**CAR 17:0**

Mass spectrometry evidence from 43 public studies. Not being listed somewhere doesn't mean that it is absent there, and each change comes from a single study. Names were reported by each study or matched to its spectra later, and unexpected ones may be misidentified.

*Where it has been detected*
blood plasma (Mus musculus)  6 studies
blood plasma (Homo sapiens)  5 studies
liver (Mus musculus)  4 studies
skeletal muscle (Mus musculus)  3 studies
heart (Mus musculus)  3 studies
cerebral cortex (Mus musculus)  3 studies
larva (Danio rerio)  2 studies
left ventricle (Homo sapiens)  2 studies
feces (Mus musculus)  2 studies
basal ganglia (Mus musculus)  2 studies
cerebellum (Mus musculus)  2 studies
hippocampus (Mus musculus)  2 studies
hypothalamus (Mus musculus)  2 studies
medulla (Mus musculus)  2 studies
midbrain (Mus musculus)  2 studies
olfactory bulb (Mus musculus)  2 studies
pons (Mus musculus)  2 studies
thalamus (Mus musculus)  2 studies
lung (Mus musculus)  2 studies
bone marrow-derived macrophages (Mus musculus)  2 studies
blood serum (Mus musculus)  2 studies
embryo (Caenorhabditis elegans)  1 study
skeletal muscle (Danio rerio)  1 study
embryo (Danio rerio)  1 study
whole body (Haemonchus contortus)  1 study
fibroblasts (Homo sapiens)  1 study
subcutaneous adipose tissue (Homo sapiens)  1 study
visceral adipose tissue (Homo sapiens)  1 study
blood serum (Homo sapiens)  1 study
BT-474 cells (Homo sapiens)  1 study
CAL-120 cells (Homo sapiens)  1 study
HCC1806 cells (Homo sapiens)  1 study
Hs 578T cells (Homo sapiens)  1 study
MCF7 cells (Homo sapiens)  1 study
MDA-MB-231 cells (Homo sapiens)  1 study
MDA-MB-468 cells (Homo sapiens)  1 study
SUM159PT cells (Homo sapiens)  1 study
blood (Homo sapiens)  1 study
adrenal gland (Mus musculus)  1 study
ear skin (Mus musculus)  1 study
epididymal adipose tissue (Mus musculus)  1 study
soft tissue sarcoma (Mus musculus)  1 study
skeletal muscle (tibialis anterior) (Mus musculus)  1 study
skeletal muscle (upper arm) (Mus musculus)  1 study
small intestine (Mus musculus)  1 study
kidney (Mus musculus)  1 study
brain (Mus musculus)  1 study
blood serum (Rattus norvegicus)  1 study
blood plasma (Rattus norvegicus)  1 study
kidney (Rattus norvegicus)  1 study
lung (Rattus norvegicus)  1 study
liver (Rattus norvegicus)  1 study

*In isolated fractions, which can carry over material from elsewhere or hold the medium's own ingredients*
skeletal muscle, mitochondria (Homo sapiens)  1 study
BT-474 cells, culture medium (Homo sapiens)  1 study
kidney cortex, mitochondria (Rattus norvegicus)  1 study

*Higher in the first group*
serum of female C57BL/6J mice bearing subcutaneous tumors; low-fiber purified diet vs chow, both with anti-PD-1: 2.1-fold (n=8)
bone marrow-derived macrophages from mice, cultured with L929-conditioned medium; JX06 vs no JX06, both LPS-primed and ATP-stimulated: 1.6-fold (n=4)
bone marrow-derived macrophages from mice; LPS plus IFNγ vs untreated: 5.2-fold (n=4)
human BT-474 breast cancer cells (intracellular metabolites); 40 uM Fasnall vs untreated: 2.2-fold (n=3)
whole 7-day-old zebrafish larvae; ndufs2-/- vs wild type: 2-fold (n=3)
liver of adult female NSG mice; Fasnall (15 min) vs control: 1.9-fold (n=3)
liver of adult female NSG mice; Fasnall (1 h) vs control: 2.2-fold (n=3)
liver of adult female NSG mice; Fasnall (6 h) vs control: 2.3-fold (n=3)

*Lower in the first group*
human BT-474 breast cancer cells; 5 uM TVB-2640 (24 h) vs DMSO control: 2.3-fold (n=3)
human BT-474 breast cancer cells; 5 uM TVB-3166 (24 h) vs DMSO control: 2.4-fold (n=3)
whole zebrafish embryos at 48 h post-fertilization; 5 nM rotenone vs vehicle (DMSO): 1.8-fold (n=3)
feces of female C57BL/6J mice bearing subcutaneous tumors; grain-based chow vs low-fiber purified diet, both with anti-PD-1: 35-fold (n=6)
feces of female C57BL/6J mice bearing subcutaneous tumors; high-cellulose purified diet vs low-fiber purified diet, both with anti-PD-1: 5.9-fold (n=6)
feces of female C57BL/6J mice bearing subcutaneous tumors; high-cellulose purified diet with 1.9% inulin vs low-fiber purified diet, both with anti-PD-1: 5.4-fold (n=6)
feces of female C57BL/6J mice bearing subcutaneous tumors; high-cellulose purified diet with 8% inulin vs low-fiber purified diet, both with anti-PD-1: 6.5-fold (n=6)
cultured human fibroblasts from patients; 5 days low serum vs standard culture, patient fibroblasts: 2-fold (n=7)
cultured human fibroblasts from patients; 5 days low serum vs standard culture, control fibroblasts: 1.9-fold (n=7)